# Protein composition of decellularized pig stomach matrix hydrogels across donors and tissue sites [1-219 of 657]

Pig stomach from several sites of one animal and from other donors was decellularized and made into extracellular matrix hydrogels, to assess batch and donor consistency relative to Matrigel. These hydrogels were designed to support gastric organoid culture. Proteins were quantified by label-free mass spectrometry.

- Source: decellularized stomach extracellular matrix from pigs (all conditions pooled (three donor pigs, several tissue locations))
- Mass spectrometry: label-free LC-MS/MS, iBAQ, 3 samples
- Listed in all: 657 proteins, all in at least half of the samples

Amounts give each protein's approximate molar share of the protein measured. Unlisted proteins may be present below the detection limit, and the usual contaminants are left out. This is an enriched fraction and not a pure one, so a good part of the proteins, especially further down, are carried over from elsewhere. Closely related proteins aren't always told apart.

Gene name	Accession	Protein name	Share (%)
COL6A1	A0A5G2Q7R0	Uncharacterized protein	14
COL6A3	A0A286ZVG7	Uncharacterized protein	10
COL6A2	I3LQ84	Collagen type VI alpha 2 chain	10
COL6A5	A0A287BK35	Uncharacterized protein	3.5
DES	P02540	Desmin	3.2
DCN	Q9XSD9	Decorin	3
H3-3A	Q71LE2	Histone H3.3	2.7
EEF1A1	A0A287A391	Elongation factor 1-alpha	2
FBN1	Q9TV36	Fibrillin-1	1.8
CNN1	Q08092	Calponin-1	1.7
BGN	A0A5K1UKC5	Biglycan	1.6
TAGLN	A0A286ZT82	Transgelin	1.5
LOC100155734	A0A480JJE7	Histone H2A	1.4
HSPB6	A0A287AQR8	SHSP domain-containing protein	1.2
ASPN	F1SUE4	Asporin	1.2
TUBA1B	Q2XVP4	Tubulin alpha-1B chain	1
FLNA	A0A286ZXU2	Uncharacterized protein	0.99
TGM2	A0A5G2R416	TGc domain-containing protein	0.98
LUM	F1SQ09	Lumican	0.96
TUBB4B	A0A5G2QGK1	Tubulin beta chain	0.86
HSPB1	Q5S1U1	Heat shock protein beta-1	0.85
FGB	F1RX37	Fibrinogen beta chain	0.79
MFAP4	A0A287AB52	Fibrinogen C-terminal domain-containing protein	0.77
POSTN	I3LDM1	Periostin isoform 3	0.72
COL4A1	A0A5G2QEJ2	Collagen IV NC1 domain-containing protein	0.7
LMNA	A0A287AE06	Lamin isoform A	0.65
COL1A1	A0A287BLD2	Uncharacterized protein	0.64
COL14A1	F1S285	Uncharacterized protein	0.63
FGG	A0A5G2QUU1	Fibrinogen C-terminal domain-containing protein	0.61
PGA	P00791	Pepsin A	0.47
MYH11	A0A287BB68	Myosin-11	0.47
LPP	I3LUY1	Uncharacterized protein	0.46
TGFBI	A0A5G2QXN3	Transforming growth factor-beta-induced protein ig-h3	0.45
HSPG2	F1SU03	Uncharacterized protein	0.42
ACTG1	I3LVD5	Uncharacterized protein	0.42
ELN	A0A5G2R699	Elastin	0.41
P62802	P62802	Histone H4	0.41
PRELP	F1S6B4	Prolargin	0.38
H1-3	A0A5G2QML3	Histone H2B	0.37
FHL1	K7GSI9	Uncharacterized protein	0.36
TPM1	P42639	Tropomyosin alpha-1 chain	0.36
TINAGL1	A0A287ANT6	Tubulointerstitial nephritis antigen-like isoform 1	0.35
CSRP1	A0A5G2QQY5	Uncharacterized protein	0.34
P12067	P12067	Lysozyme C-1	0.34
IDH2	P33198	Isocitrate dehydrogenase [NADP], mitochondrial	0.31
TLN1	A0A287AC34	Uncharacterized protein	0.3
LOC100157763	A0A287B0L6	Histone H2A	0.29
FGA	F1RX36	Fibrinogen alpha chain	0.28
MFAP2	A0A287AAB8	ShKT domain-containing protein	0.27
VIM	P02543	Vimentin	0.26
SLC25A6	Q6QRN9	ADP/ATP translocase 3	0.23
PDLIM7	A0A287BEH6	Uncharacterized protein	0.23
VCL	A0A2C9F393	Metavinculin	0.23
EMILIN1	F1SDQ5	Uncharacterized protein	0.22
HNRNPK	A0A287B646	Heterogeneous nuclear ribonucleoprotein K	0.22
LAMC1	F1S663	Uncharacterized protein	0.2
H1-4	A0A286ZZB7	H1.4 linker histone, cluster member	0.19
APOA1	P18648	Apolipoprotein A-I	0.18
MFAP5	A0A5G2RMX9	Uncharacterized protein	0.18
LAMB2	A0A287AJ64	Uncharacterized protein	0.18
ERH	F2Z5J5	Enhancer of rudimentary homolog	0.18
GAPDH	P00355	Glyceraldehyde-3-phosphate dehydrogenase	0.18
FBLN5	A0A480ZQ94	Fibulin-5	0.17
DPYSL2	F1RJT3	Dihydropyrimidinase-related protein 2	0.17
FMOD	F1S6B5	Fibromodulin	0.17
TUBB	Q767L7	Tubulin beta chain	0.17
SYNM	A0A287B600	IF rod domain-containing protein	0.17
SERPINH1	A0A286ZRU9	Collagen-binding protein	0.16
FN1	F1SS24	Fibronectin	0.15
NID1	F1RGY5	Uncharacterized protein	0.15
MYL12A	F1SM78	Myosin regulatory light chain 12B	0.14
HNRNPA2B1	A0A287AEJ3	Heterogeneous nuclear ribonucleoproteins A2/B1	0.14
HBB	P02067	Hemoglobin subunit beta	0.14
TGFB1I1	A0A287A5A2	Transforming growth factor beta-1-induced transcript 1 protein	0.13
RPL27A	F1RGC0	60S ribosomal protein L27a	0.13
SEPTIN7	A0A5G2Q8A9	Septin-7	0.13
TAGLN2	F1RJ93	Transgelin	0.13
ARHGDIA	E7EI20	Uncharacterized protein	0.12
HSD17B10	K7GP28	Uncharacterized protein	0.12
ANXA1	P19619	Annexin A1	0.12
HSPA1B/HSPA1A	Q6S4N2	Heat shock 70 kDa protein 1B	0.12
PCBP1	I3LEC2	Uncharacterized protein	0.12
ATP5MD	F1RFD4	Uncharacterized protein	0.12
COL12A1	A0A5G2QRX0	Uncharacterized protein	0.11
PCBP2	A0A5G2QVL8	Uncharacterized protein	0.11
CALD1	I3L7S4	Uncharacterized protein	0.11
MYL9	P29269	Myosin regulatory light polypeptide 9	0.11
SEPTIN2	F1SIP0	Septin-2	0.11
RPL14	A1XQU3	Large ribosomal subunit protein eL14	0.11
AGR2	A0A5G2QM87	Uncharacterized protein	0.11
TPM3	A1XQV4	Tropomyosin alpha-3 chain	0.11
CAVIN1	A0A286ZZ97	Uncharacterized protein	0.1
COL4A2	A0A5G2REY7	Collagen IV NC1 domain-containing protein	0.1
HNRNPF	F1RG16	Heterogeneous nuclear ribonucleoprotein F	0.1
EFEMP1	A0A5G2RAV3	Uncharacterized protein	0.1
DPYSL3	F1RLZ7	Amidohydro-rel domain-containing protein	0.1
RSU1	F1RW98	Ras suppressor protein 1 isoform 1	0.1
RPL18	Q95342	Large ribosomal subunit protein eL18	0.097
S100A11	P31950	Protein S100-A11	0.097
H2BC11	A0A287BID4	Histone H2B	0.095
TPD52	A0A286ZLX7	Uncharacterized protein	0.09
SNRPD1	F2Z5G9	Small nuclear ribonucleoprotein Sm D1	0.088
NDUFA4	I3LJI1	Cytochrome c oxidase subunit NDUFA4	0.087
PARVA	A0A5G2QCR7	Uncharacterized protein	0.086
SEPTIN11	F1RYS5	Septin-type G domain-containing protein	0.085
PYGB	A0A287AL55	Alpha-1,4 glucan phosphorylase	0.084
EHD2	I3LD72	Uncharacterized protein	0.082
PGAM1	A0A287AJQ2	Phosphoglycerate mutase	0.082
HNRNPD	A0A286ZIN0	Uncharacterized protein	0.079
CRYAB	Q7M2W6	Alpha-crystallin B chain	0.079
ZYX	F1SRV9	Zyxin	0.078
RPL27	A1XQU5	Large ribosomal subunit protein eL27	0.077
MYL6	P60662	Myosin light polypeptide 6	0.076
ALB	P08835	Albumin	0.076
PRDX1	A0A286ZND5	Peroxiredoxin-1	0.074
CRIP2	A0A287BI70	Uncharacterized protein	0.073
RPL7A	Q29375	Large ribosomal subunit protein eL8	0.073
DPT	P45846	Dermatopontin	0.072
RPL12	A0A287AJH8	60S ribosomal protein L12	0.071
RPL38	A0A287AE36	60S ribosomal protein L38	0.071
SLC25A3	A0A5G2QMB3	Uncharacterized protein	0.071
RPL7	A0A287A8T0	Uncharacterized protein	0.07
RPL6	Q2YGT9	Large ribosomal subunit protein eL6	0.069
FLNC	A0A5G2R269	Uncharacterized protein	0.068
RPL4	F1SJJ5	60S ribosomal protein L4	0.067
EZR	F1SB42	FERM domain-containing protein	0.066
HMGB1	P12682	High mobility group protein B1	0.065
GSN	P20305	Gelsolin	0.064
SFPQ	A0A287BRG3	Splicing factor, proline-and glutamine-rich isoform X3	0.063
OGN	A0A0H5ANC0	Mimecan	0.062
ITIH1	Q29052	Inter-alpha-trypsin inhibitor heavy chain H1	0.061
KRT8	A0A287A8E9	IF rod domain-containing protein	0.06
PTBP1	Q29099	Polypyrimidine tract-binding protein 1	0.059
GHRL	Q9GKY5	Appetite-regulating hormone	0.059
TUBA1A	P02550	Tubulin alpha-1A chain	0.059
PRDX2	P52552	Peroxiredoxin-2	0.058
TNS1	A0A5G2QNI3	Uncharacterized protein	0.057
ACTN1	A0A5G2R6T7	Uncharacterized protein	0.056
ECM1	I3LC64	Uncharacterized protein	0.056
ST13	A0A5G2R2Q0	TPR_REGION domain-containing protein	0.056
HSPE1	A0A287A1U5	10 kDa heat shock protein, mitochondrial	0.055
PDLIM3	Q6QGC0	PDZ and LIM domain protein 3	0.055
HNRNPU	A0A286ZJR3	Heterogeneous nuclear ribonucleoprotein U	0.055
PLG	P06867	Plasminogen	0.054
RPL5	Q95276	Large ribosomal subunit protein uL18	0.054
FBLN1	F1SM61	Fibulin-1	0.054
SORBS2	A0A287AMA6	Sorbin and SH3 domain-containing protein 2	0.053
PABPC1	A0A286ZZL8	Polyadenylate-binding protein	0.052
COL15A1	A0A287BIN8	Uncharacterized protein	0.052
RAN	F1RFQ7	GTP-binding nuclear protein Ran	0.05
ANXA2	P19620	Annexin A2	0.05
LOC100158003	F1SR80	Tubulin alpha chain	0.05
MDH2	P00346	Malate dehydrogenase, mitochondrial	0.05
P4HB	A0A5G2QN66	Protein disulfide-isomerase	0.049
LTBP4	A0A287BGV1	Uncharacterized protein	0.049
CTNNB1	A0A287AUH7	Uncharacterized protein	0.048
CNN2	Q08094	Calponin-2	0.048
SEC31A	A0A287AJF0	WD_REPEATS_REGION domain-containing protein	0.048
SORBS1	A0A286ZJT5	Uncharacterized protein	0.047
HNRNPA3	F2Z5B4	Heterogeneous nuclear ribonucleoprotein A3 isoform a	0.047
A0A286ZSX6	A0A286ZSX6	Ig-like domain-containing protein	0.047
LGALS3	A0A5G2R7M4	Galectin	0.046
ATP5F1A	P80021	ATP synthase F(1) complex subunit alpha, mitochondrial	0.046
SNRPD3	A0A5G2QV25	Small nuclear ribonucleoprotein Sm D3	0.046
TPPP3	F1S2I8	Tubulin polymerization-promoting protein family member 3	0.045
SUB1	A0A287AUW4	Activated RNA polymerase II transcriptional coactivator p15	0.044
H1-0	A0A287BQW3	Histone H1.0	0.044
MAPRE1	A0A286ZPA2	APC-binding protein EB1	0.044
PALLD	F1RIW3	Palladin isoform X1	0.044
SMTN	A0A5G2R5C2	Calponin-homology (CH) domain-containing protein	0.043
CRK	A0A287A2R9	14_3_3 domain-containing protein	0.043
LAMA4	F1RZM4	Uncharacterized protein	0.043
APOE	P18650	Apolipoprotein E	0.043
SET	A0A5G2RF55	Uncharacterized protein	0.042
EEF2	I3LII3	Tr-type G domain-containing protein	0.041
COL6A6	A0A5G2R0Y2	Uncharacterized protein	0.041
RPL8	A0A5K1VDT5	60S ribosomal protein L8	0.04
RPL3	A0A287B5V1	60S ribosomal protein L3	0.04
NID2	A0A287AKJ2	Uncharacterized protein	0.04
PICALM	A0A287B808	Uncharacterized protein	0.039
NPM1	A0A5G2QKS9	Nucleophosmin	0.039
COL18A1	A0A286ZIL9	FZ domain-containing protein	0.039
RAC3	A0A287ATV4	Uncharacterized protein	0.039
LASP1	P80171	LIM and SH3 domain protein 1	0.039
ANXA11	F1S2E2	Annexin	0.038
RPL10A	P53027	Large ribosomal subunit protein uL1	0.038
CLEC3B	F1SRC8	Tetranectin	0.038
COX6B	F1RLH7	Cytochrome c oxidase subunit	0.038
ILK	A0A287A8C3	Integrin-linked protein kinase	0.038
NACA	A0A5G2R5U8	NAC-A/B domain-containing protein	0.038
CD55	A0A286ZVF5	Uncharacterized protein	0.037
DDX3X	A0A5G2R8C2	RNA helicase	0.037
ANP32A	F1SIV3	Acidic leucine-rich nuclear phosphoprotein 32 family member A	0.037
RPSA	Q4GWZ2	Small ribosomal subunit protein uS2	0.036
ERP44	A0A287B4Y1	Thioredoxin domain-containing protein	0.036
GSR	A0A5G2QCB4	Glutathione reductase	0.036
HSPA8	F1S9Q3	Uncharacterized protein	0.035
LRRC17	A0A287BD94	Uncharacterized protein	0.035
ECHS1	A0A287BF56	Uncharacterized protein	0.034
CORO1B	F1RUX1	Coronin	0.034
ISOC2	A0A5G2QW66	Uncharacterized protein	0.034
HNRNPC	A0A287AJY0	RRM domain-containing protein	0.034
RPL19	A0A286ZL26	Ribosomal protein L19	0.034
RPL31	P62901	Large ribosomal subunit protein eL31	0.033
TPM4	P67937	Tropomyosin alpha-4 chain	0.033
MYLK	F1SQ52	Myosin light chain kinase, smooth muscle	0.033
FUS	K7GSY7	Uncharacterized protein	0.033
CNN3	A0A287AUX6	Calponin	0.033
TPM2	A0A287AD38	Uncharacterized protein	0.033
RPL35	Q29361	Large ribosomal subunit protein uL29	0.032
PPP1CB	P61292	Serine/threonine-protein phosphatase PP1-beta catalytic subunit	0.032
ARF6	Q007T5	ADP-ribosylation factor 6	0.032
SEC24D	F1S155	Uncharacterized protein	0.032
EWSR1	A0A5G2QY94	Uncharacterized protein	0.031
DDX17	A0A287BEA5	RNA helicase	0.031
DCTN1	A0A287B8J2	Dynactin subunit 1	0.031
OTUB1	C5H0C6	Ubiquitin thioesterase	0.031
TUBB6	A0A287B749	Tubulin beta chain	0.03
LOC100625180	I3LEF9	C-type lectin domain-containing protein	0.03

Collagen VI chains head the list, with decorin, biglycan, asporin and fibrillin-1 among the leading matrix proteins. Smooth-muscle proteins such as desmin, calponin and transgelin remain from the muscular wall, and pepsin A, secreted by gastric chief cells, marks stomach origin. The skeletal-muscle actin assignment likely reflects peptides shared among actin isoforms.